## CL 16:1_18:1_16:1_18:1

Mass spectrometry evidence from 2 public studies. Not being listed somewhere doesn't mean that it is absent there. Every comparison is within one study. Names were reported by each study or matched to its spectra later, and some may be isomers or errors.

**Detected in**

* A549 cells (Homo sapiens) — 1 study
* A549 cells (Homo sapiens with Rickettsia parkeri) — 1 study
* PANC-1 cells (Homo sapiens) — 1 study
* MIA PaCa-2 cells (Homo sapiens) — 1 study

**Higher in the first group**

* gemcitabine-resistant vs control [human Panc1 pancreatic ductal adenocarcinoma cells]: 2.3x (n=3)